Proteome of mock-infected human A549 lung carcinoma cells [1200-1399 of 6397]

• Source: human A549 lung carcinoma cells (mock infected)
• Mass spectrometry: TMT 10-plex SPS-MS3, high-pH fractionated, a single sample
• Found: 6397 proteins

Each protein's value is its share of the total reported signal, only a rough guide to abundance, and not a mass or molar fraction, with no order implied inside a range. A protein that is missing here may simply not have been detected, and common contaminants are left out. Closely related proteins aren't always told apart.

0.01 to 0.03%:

| symbol | protein id |
| --- | --- |
| ACAD9 | Q9H845 |
| ACOT2 | P49753 |
| ADA | P00813 |
| AFDN | P55196 |
| AK2 | P54819 |
| AK3 | Q9UIJ7 |
| ANXA13 | P27216 |
| APRT | P07741 |
| AQR | O60306 |
| ARF3 | P61204 |
| ARF5 | P84085 |
| ARHGEF10 | O15013 |
| ARL3 | P36405 |
| ATAD2 | Q6PL18 |
| ATL3 | Q6DD88 |
| ATP6V1C1 | P21283 |
| ATXN10 | Q9UBB4 |
| BAG2 | O95816 |
| BAG3 | O95817 |
| BAG6 | P46379 |
| BCCIP | Q9P287 |
| BPNT1 | O95861 |
| BSG | P35613 |
| CAB39 | Q9Y376 |
| CAT | P04040 |
| CCDC124 | Q96CT7 |
| CCDC88A | Q3V6T2 |
| CDC42 | P60953 |
| CDK5RAP3 | Q96JB5 |
| CHD3 | Q12873 |
| CHD8 | Q9HCK8 |
| CLCC1 | Q96S66 |
| CMPK1 | P30085 |
| CPOX | P36551 |
| CPSF3 | Q9UKF6 |
| CRNKL1 | Q9BZJ0 |
| CUL2 | Q13617 |
| CUL4A | Q13619 |
| CWF19L1 | Q69YN2 |
| CYRIB | Q9NUQ9 |
| DBI | P07108 |
| DCBLD2 | Q96PD2 |
| DCTN3 | O75935 |
| DDX47 | Q9H0S4 |
| DDX56 | Q9NY93 |
| DECR1 | Q16698 |
| DHX16 | O60231 |
| DHX38 | Q92620 |
| DNAJC3 | Q13217 |
| DOCK7 | Q96N67 |
| EFHD2 | Q96C19 |
| EIF3K | Q9UBQ5 |
| EIF6 | P56537 |
| ELAVL1 | Q15717 |
| ERBIN | Q96RT1 |
| ERH | P84090 |
| ERP44 | Q9BS26 |
| ESYT2 | A0FGR8 |
| EXOC8 | Q8IYI6 |
| FANCD2 | Q9BXW9 |
| FDPS | P14324 |
| FHOD1 | Q9Y613 |
| FKBP10 | Q96AY3 |
| FMNL1 | O95466 |
| FXR1 | P51114 |
| GAK | O14976 |
| GALNT7 | Q86SF2 |
| GEMIN4 | P57678 |
| GNB2 | P62879 |
| GNE | Q9Y223 |
| GNL2 | Q13823 |
| GRB2 | P62993 |
| GSTK1 | Q9Y2Q3 |
| H2AC20 | Q16777 |
| H2BC13 | Q99880 |
| H3-3A | P84243 |
| HEATR3 | Q7Z4Q2 |
| HEXB | P07686 |
| HGD | Q93099 |
| HIP1 | O00291 |
| HNRNPA0 | Q13151 |
| IFT81 | Q8WYA0 |
| IST1 | P53990 |
| ITGB4 | P16144 |
| KPNA6 | O60684 |
| LARP4B | Q92615 |
| LMAN1 | P49257 |
| LUZP1 | Q86V48 |
| MAGOHB | Q96A72 |
| MAP7 | Q14244 |
| MOGS | Q13724 |
| MON2 | Q7Z3U7 |
| MPST | P25325 |
| MRPL39 | Q9NYK5 |
| MRPL45 | Q9BRJ2 |
| MRPS15 | P82914 |
| MTA1 | Q13330 |
| MTCL1 | Q9Y4B5 |
| MTIF2 | P46199 |
| MYG1 | Q9HB07 |
| NAPA | P54920 |
| NCOR2 | Q9Y618 |
| NDUFV1 | P49821 |
| NEDD4 | P46934 |
| NHERF1 | O14745 |
| NKRF | O15226 |
| NOC2L | Q9Y3T9 |
| NUCB2 | P80303 |
| NUCKS1 | Q9H1E3 |
| OAT | P04181 |
| PAF1 | Q8N7H5 |
| PAPSS2 | O95340 |
| PCMT1 | P22061 |
| PKP3 | Q9Y446 |
| PLA2G4A | P47712 |
| POLD3 | Q15054 |
| PPA2 | Q9H2U2 |
| PPAT | Q06203 |
| PPL | O60437 |
| PPP2R2A | P63151 |
| PPP2R5D | Q14738 |
| PPWD1 | Q96BP3 |
| PRDX4 | Q13162 |
| PRKCA | P17252 |
| PSMB2 | P49721 |
| PSMB5 | P28074 |
| PSMB7 | Q99436 |
| PSPC1 | Q8WXF1 |
| PTPA | Q15257 |
| PTPN23 | Q9H3S7 |
| PTPRJ | Q12913 |
| PUS7 | Q96PZ0 |
| PYCR2 | Q96C36 |
| RAB14 | P61106 |
| RAB18 | Q9NP72 |
| RABGAP1 | Q9Y3P9 |
| RAD21 | O60216 |
| RALY | Q9UKM9 |
| RAP1B | P61224 |
| RB1 | P06400 |
| RBBP5 | Q15291 |
| RBM26 | Q5T8P6 |
| RBM4 | Q9BWF3 |
| RCN2 | Q14257 |
| RFC1 | P35251 |
| RNMT | O43148 |
| RPS14 | P62263 |
| RPS21 | P63220 |
| RRAS | P10301 |
| RRP1B | Q14684 |
| RSF1 | Q96T23 |
| SAFB2 | Q14151 |
| SEPTIN6 | Q14141 |
| SHANK2 | Q9UPX8 |
| SKIC2 | Q15477 |
| SKIC8 | Q9GZS3 |
| SLC25A12 | O75746 |
| SLC25A24 | Q6NUK1 |
| SLC4A7 | Q9Y6M7 |
| SLTM | Q9NWH9 |
| SNRPA1 | P09661 |
| SPAG1 | Q07617 |
| SPTLC1 | O15269 |
| SRP9 | P49458 |
| SRSF6 | Q13247 |
| STAM | Q92783 |
| STOM | P27105 |
| STOML2 | Q9UJZ1 |
| SWAP70 | Q9UH65 |
| SYNE1 | Q8NF91 |
| TACC1 | O75410 |
| TBC1D15 | Q8TC07 |
| TBC1D5 | Q92609 |
| TBCB | Q99426 |
| TFAM | Q00059 |
| THADA | Q6YHU6 |
| TM9SF3 | Q9HD45 |
| TMED9 | Q9BVK6 |
| TMTC3 | Q6ZXV5 |
| TMX3 | Q96JJ7 |
| TNFAIP2 | Q03169 |
| TP53I3 | Q53FA7 |
| TPX2 | Q9ULW0 |
| TRIM47 | Q96LD4 |
| TRIO | O75962 |
| TRIP13 | Q15645 |
| TRMT5 | Q32P41 |
| TSG101 | Q99816 |
| TSNAX | Q99598 |
| TTC1 | Q99614 |
| TWF1 | Q12792 |
| UBQLN1 | Q9UMX0 |
| UQCRC1 | P31930 |
| VCPIP1 | Q96JH7 |
| YBX3 | P16989 |
| YKT6 | O15498 |
| ZC3H14 | Q6PJT7 |
| ZNF609 | O15014 |
| ZW10 | O43264 |
| ZYX | Q15942 |